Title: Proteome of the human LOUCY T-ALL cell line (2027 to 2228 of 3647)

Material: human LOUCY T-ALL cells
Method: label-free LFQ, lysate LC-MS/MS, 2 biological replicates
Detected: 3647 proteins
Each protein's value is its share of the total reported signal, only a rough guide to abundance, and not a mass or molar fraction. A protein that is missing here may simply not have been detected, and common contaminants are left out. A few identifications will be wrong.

rank,symbol,name,abundance (ppm),detected_in
2027,GNB4,Guanine nucleotide-binding protein subunit beta-4,30,2/2
2028,TSC22D1,TSC22 domain family protein 1,30,2/2
2029,OSBPL11,Oxysterol-binding protein-related protein 11,30,2/2
2030,PITPNA,Phosphatidylinositol transfer protein alpha isoform,30,2/2
2031,LARP1/LARP1B,La-related protein 1,30,2/2
2032,SMARCD1,SWI/SNF-related matrix-associated actin-dependent regulator of chromatin subfamily D member 1,30,2/2
2033,CHD3,Chromodomain-helicase-DNA-binding protein 3,30,2/2
2034,TBCE,Tubulin-specific chaperone E,30,2/2
2035,CGGBP1,CGG triplet repeat-binding protein 1,30,2/2
2036,PPME1,Protein phosphatase methylesterase 1,30,2/2
2037,RAB35,Ras-related protein Rab-35,30,2/2
2038,BYSL,Bystin,30,2/2
2039,ARL6IP4,ADP-ribosylation factor-like protein 6-interacting protein 4,30,2/2
2040,EHMT2,Histone-lysine N-methyltransferase EHMT2,30,2/2
2041,FNTA,Protein farnesyltransferase/geranylgeranyltransferase type-1 subunit alpha,30,2/2
2042,PSMD5,26S proteasome non-ATPase regulatory subunit 5,30,2/2
2043,DDX20,Probable ATP-dependent RNA helicase DDX20,30,2/2
2044,SPCS3,Signal peptidase complex subunit 3,30,2/2
2045,DCUN1D1,DCN1-like protein 1,29,2/2
2046,ATG4B,Cysteine protease ATG4B,29,2/2
2047,CLUH/PCDHAC2,Clustered mitochondria protein homolog,29,2/2
2048,AAGAB,Alpha- and gamma-adaptin-binding protein p34,29,2/2
2049,LAMTOR5,Ragulator complex protein LAMTOR5,29,2/2
2050,RGS10,Regulator of G-protein signaling 10,29,2/2
2051,POLR2G,DNA-directed RNA polymerase II subunit RPB7,29,2/2
2052,TLE3/TLE2,Transducin-like enhancer protein 3,29,2/2
2053,NAA35,"N-alpha-acetyltransferase 35, NatC auxiliary subunit",29,2/2
2054,COLGALT1,Procollagen galactosyltransferase 1,29,2/2
2055,CDC20,Cell division cycle protein 20 homolog,29,2/2
2056,CCDC47,PAT complex subunit CCDC47,29,2/2
2057,BCL2,Apoptosis regulator Bcl-2,29,2/2
2058,CHMP4A,Charged multivesicular body protein 4a,29,2/2
2059,CAPN2,Calpain-2 catalytic subunit,29,2/2
2060,EXOSC6,Exosome complex component MTR3,29,2/2
2061,NELFE,Negative elongation factor E,29,2/2
2062,TBRG4,FAST kinase domain-containing protein 4,29,2/2
2063,ZC3H14,Zinc finger CCCH domain-containing protein 14,29,2/2
2064,TAP1,Antigen peptide transporter 1,29,2/2
2065,LAS1L,Ribosomal biogenesis protein LAS1L,29,2/2
2066,POFUT1,GDP-fucose protein O-fucosyltransferase 1,29,2/2
2067,PAK1,Serine/threonine-protein kinase PAK 1,29,2/2
2068,PDXP,Chronophin,29,2/2
2069,ALAD,Delta-aminolevulinic acid dehydratase,29,2/2
2070,ERLIN1,Erlin-1,29,2/2
2071,ENDOD1,Endonuclease domain-containing 1 protein,29,2/2
2072,EMC1,ER membrane protein complex subunit 1,29,2/2
2073,UBLCP1,Ubiquitin-like domain-containing CTD phosphatase 1,28,2/2
2074,UBXN1,UBX domain-containing protein 1,28,2/2
2075,AMPD2,AMP deaminase 2,28,2/2
2076,POU2F1/POU2F2/POU2F3,"POU domain, class 2, transcription factor 1",28,2/2
2077,ATP5MK,"ATP synthase F(0) complex subunit k, mitochondrial",28,2/2
2078,GIGYF2,GRB10-interacting GYF protein 2,28,2/2
2079,SETD3,Actin-histidine N-methyltransferase,28,2/2
2080,WASF2,Actin-binding protein WASF2,28,2/2
2081,ZNF330,Zinc finger protein 330,28,2/2
2082,ENOPH1,Enolase-phosphatase E1,28,2/2
2083,SELL,L-selectin,28,2/2
2084,LAT2,Linker for activation of T-cells family member 2,28,2/2
2085,CSTF3,Cleavage stimulation factor subunit 3,28,2/2
2086,C11orf54,Ester hydrolase C11orf54,28,2/2
2087,SCYL2,SCY1-like protein 2,28,2/2
2088,USP11,Ubiquitin carboxyl-terminal hydrolase 11,28,2/2
2089,ANKRD44,Serine/threonine-protein phosphatase 6 regulatory ankyrin repeat subunit B,28,2/2
2090,ATP6V1G1,V-type proton ATPase subunit G 1,28,2/2
2091,HVCN1,Voltage-gated hydrogen channel 1,28,2/2
2092,POLE3,DNA polymerase epsilon subunit 3,28,2/2
2093,GTPBP1,GTP-binding protein 1,28,2/2
2094,IDH3G,"Isocitrate dehydrogenase [NAD] subunit gamma, mitochondrial",28,2/2
2095,SNRPG/SNRPGP15,Small nuclear ribonucleoprotein G,28,1/2
2096,BDH2,Dehydrogenase/reductase SDR family member 6,28,2/2
2097,POLR1C,DNA-directed RNA polymerases I and III subunit RPAC1,27,2/2
2098,SLC25A1,"Tricarboxylate transport protein, mitochondrial",27,2/2
2099,STIM1/STIM2,Stromal interaction molecule 1,27,2/2
2100,GEMIN4,Gem-associated protein 4,27,2/2
2101,UBXN7,UBX domain-containing protein 7,27,2/2
2102,PCID2,PCI domain-containing protein 2,27,2/2
2103,USP13,Ubiquitin carboxyl-terminal hydrolase 13,27,2/2
2104,UBA7,Ubiquitin-like modifier-activating enzyme 7,27,2/2
2105,MCCC1,"Methylcrotonoyl-CoA carboxylase subunit alpha, mitochondrial",27,2/2
2106,MRI1,Methylthioribose-1-phosphate isomerase,27,2/2
2107,SEC24D,Protein transport protein Sec24D,27,2/2
2108,OGA,Protein O-GlcNAcase,27,2/2
2109,APIP,Methylthioribulose-1-phosphate dehydratase,27,2/2
2110,ATP5MG,"ATP synthase F(0) complex subunit g, mitochondrial",27,2/2
2111,ACSF2,"Medium-chain acyl-CoA ligase ACSF2, mitochondrial",27,2/2
2112,TUBGCP3,Gamma-tubulin complex component 3,27,2/2
2113,PWP1,Periodic tryptophan protein 1 homolog,27,2/2
2114,ARHGAP45,Rho GTPase-activating protein 45,27,2/2
2115,SMARCA2,SWI/SNF-related matrix-associated actin-dependent regulator of chromatin subfamily A member 2,27,2/2
2116,GPHN,Gephyrin,27,2/2
2117,TRAF3IP3,TRAF3-interacting JNK-activating modulator,27,2/2
2118,TRMT6,tRNA (adenine(58)-N(1))-methyltransferase non-catalytic subunit TRM6,27,2/2
2119,ANKHD1,Ankyrin repeat and KH domain-containing protein 1,27,2/2
2120,PWP2,Periodic tryptophan protein 2 homolog,27,2/2
2121,FKBP2,Peptidyl-prolyl cis-trans isomerase FKBP2,27,2/2
2122,WDR75,WD repeat-containing protein 75,27,2/2
2123,WTAP,Pre-mRNA-splicing regulator WTAP,27,2/2
2124,NIF3L1,NIF3-like protein 1,27,2/2
2125,CHRAC1,Chromatin accessibility complex protein 1,27,2/2
2126,THOC3,THO complex subunit 3,27,2/2
2127,MOB4,MOB-like protein phocein,27,2/2
2128,ARID2,AT-rich interactive domain-containing protein 2,27,2/2
2129,HDHD2,Haloacid dehalogenase-like hydrolase domain-containing protein 2,27,2/2
2130,CWC15,Spliceosome-associated protein CWC15 homolog,27,2/2
2131,AAMP,Angio-associated migratory cell protein,27,2/2
2132,HMGN2/HMGN3,Non-histone chromosomal protein HMG-17,27,2/2
2133,AKAP8,A-kinase anchor protein 8,27,2/2
2134,SMAD4/SREBF2,Mothers against decapentaplegic homolog 4,27,2/2
2135,UPF2,Regulator of nonsense transcripts 2,27,2/2
2136,CEP170/CEP170P1,Centrosomal protein of 170 kDa,26,2/2
2137,PIN4,Peptidyl-prolyl cis-trans isomerase NIMA-interacting 4,26,2/2
2138,PHF14,PHD finger protein 14,26,2/2
2139,NELFA,Negative elongation factor A,26,2/2
2140,ADISSP,Adipose-secreted signaling protein,26,2/2
2141,CWF19L1,CWF19-like protein 1,26,2/2
2142,UROD,Uroporphyrinogen decarboxylase,26,2/2
2143,IWS1,Protein IWS1 homolog,26,2/2
2144,ZC3H18,Zinc finger CCCH domain-containing protein 18,26,2/2
2145,RHOH,Rho-related GTP-binding protein RhoH,26,2/2
2146,PCYT2,Ethanolamine-phosphate cytidylyltransferase,26,2/2
2147,LIN7C/LIN7A/LIN7B,Protein lin-7 homolog C,26,2/2
2148,STRBP,Spermatid perinuclear RNA-binding protein,26,2/2
2149,IGBP1,Immunoglobulin-binding protein 1,26,2/2
2150,PUM1,Pumilio homolog 1,26,2/2
2151,FLI1,Friend leukemia integration 1 transcription factor,26,2/2
2152,DDRGK1,DDRGK domain-containing protein 1,26,2/2
2153,ZCCHC8,Zinc finger CCHC domain-containing protein 8,26,2/2
2154,SPIN1/SPIN3,Spindlin-1,26,2/2
2155,GTPBP4,GTP-binding protein 4,26,2/2
2156,CCDC124,Coiled-coil domain-containing protein 124,26,2/2
2157,NDUFS8,"NADH dehydrogenase [ubiquinone] iron-sulfur protein 8, mitochondrial",26,2/2
2158,NDUFA10,"NADH dehydrogenase [ubiquinone] 1 alpha subcomplex subunit 10, mitochondrial",26,2/2
2159,DNASE2,Deoxyribonuclease-2-alpha,26,2/2
2160,DCAF7,DDB1- and CUL4-associated factor 7,26,2/2
2161,PRPF3,U4/U6 small nuclear ribonucleoprotein Prp3,26,2/2
2162,PSMF1,Proteasome inhibitor PI31 subunit,26,2/2
2163,SPTLC1,Serine palmitoyltransferase 1,26,2/2
2164,CCDC6,Coiled-coil domain-containing protein 6,26,2/2
2165,VAMP7,Vesicle-associated membrane protein 7,26,2/2
2166,WDR70,WD repeat-containing protein 70,26,2/2
2167,EDC3,Enhancer of mRNA-decapping protein 3,26,2/2
2168,FLOT2,Flotillin-2,26,2/2
2169,EXOSC5,Exosome complex component RRP46,26,2/2
2170,CPT2,"Carnitine O-palmitoyltransferase 2, mitochondrial",26,2/2
2171,OGFOD1,Prolyl 3-hydroxylase OGFOD1,26,2/2
2172,BLVRB,Flavin reductase (NADPH),26,2/2
2173,PTK2B,Protein-tyrosine kinase 2-beta,26,2/2
2174,CISD2,CDGSH iron-sulfur domain-containing protein 2,25,2/2
2175,CMPK2,"UMP-CMP kinase 2, mitochondrial",25,2/2
2176,PIH1D1,PIH1 domain-containing protein 1,25,2/2
2177,NCOR1,Nuclear receptor corepressor 1,25,2/2
2178,BRK1,Protein BRICK1,25,2/2
2179,APOBEC3B/APOBEC3A,DNA dC->dU-editing enzyme APOBEC-3B,25,2/2
2180,SQLE,Squalene monooxygenase,25,2/2
2181,GTF3C3,General transcription factor 3C polypeptide 3,25,2/2
2182,NIP7,60S ribosome subunit biogenesis protein NIP7 homolog,25,2/2
2183,TRIR,Telomerase RNA component interacting RNase,25,2/2
2184,CUL4B,Cullin-4B,25,2/2
2185,SNX12,Sorting nexin-12,25,2/2
2186,CLTB,Clathrin light chain B,25,2/2
2187,HLTF,Helicase-like transcription factor,25,2/2
2188,EXOSC8,Exosome complex component RRP43,25,2/2
2189,CLPX,"ATP-dependent clpX-like chaperone, mitochondrial",25,2/2
2190,PNPO,Pyridoxine-5'-phosphate oxidase,25,1/2
2191,PAIP2,Polyadenylate-binding protein-interacting protein 2,25,2/2
2192,ALDOC,Fructose-bisphosphate aldolase C,25,2/2
2193,RAB8B/RAB15,Ras-related protein Rab-8B,25,2/2
2194,LACTB2,Endoribonuclease LACTB2,25,2/2
2195,NOL9,Polynucleotide 5'-hydroxyl-kinase NOL9,25,2/2
2196,QRICH1,Transcriptional regulator QRICH1,25,2/2
2197,DPM1,Dolichol-phosphate mannosyltransferase subunit 1,25,2/2
2198,PPP1R2/PPP1R2B,Protein phosphatase inhibitor 2,25,2/2
2199,GBF1,Golgi-specific brefeldin A-resistance guanine nucleotide exchange factor 1,25,2/2
2200,SAP30BP,SAP30-binding protein,25,2/2
2201,GRIPAP1,GRIP1-associated protein 1,25,2/2
2202,MRPL46,Large ribosomal subunit protein mL46,25,2/2
2203,ECI1,"Enoyl-CoA delta isomerase 1, mitochondrial",25,2/2
2204,PAAF1,Proteasomal ATPase-associated factor 1,25,2/2
2205,NDUFA13,NADH dehydrogenase [ubiquinone] 1 alpha subcomplex subunit 13,25,2/2
2206,BCAT2,"Branched-chain-amino-acid aminotransferase, mitochondrial",24,2/2
2207,CNOT3,CCR4-NOT transcription complex subunit 3,24,2/2
2208,RBBP5,Retinoblastoma-binding protein 5,24,2/2
2209,NUP58,Nucleoporin p58/p45,24,2/2
2210,CYP51A1,Lanosterol 14-alpha demethylase,24,2/2
2211,HSDL1,Inactive hydroxysteroid dehydrogenase-like protein 1,24,2/2
2212,NTPCR,Cancer-related nucleoside-triphosphatase,24,2/2
2213,RTF2,Replication termination factor 2,24,2/2
2214,TIMM9,Mitochondrial import inner membrane translocase subunit Tim9,24,2/2
2215,WDR48,WD repeat-containing protein 48,24,2/2
2216,EXOSC4,Exosome complex component RRP41,24,2/2
2217,DCP1A,mRNA-decapping enzyme 1A,24,2/2
2218,PLIN2,Perilipin-2,24,2/2
2219,LRPAP1,Alpha-2-macroglobulin receptor-associated protein,24,2/2
2220,NDUFV2,"NADH dehydrogenase [ubiquinone] flavoprotein 2, mitochondrial",24,2/2
2221,UBE2S,Ubiquitin-conjugating enzyme E2 S,24,2/2
2222,RIPK1,Receptor-interacting serine/threonine-protein kinase 1,24,2/2
2223,EEFSEC,Selenocysteine-specific elongation factor,24,2/2
2224,POGLUT3,Protein O-glucosyltransferase 3,24,2/2
2225,YY1/ZFP42,Transcriptional repressor protein YY1,24,2/2
2226,NECTIN1,Nectin-1,24,2/2
2227,SEC24B,Protein transport protein Sec24B,24,2/2
2228,RBM27,RNA-binding protein 27,24,2/2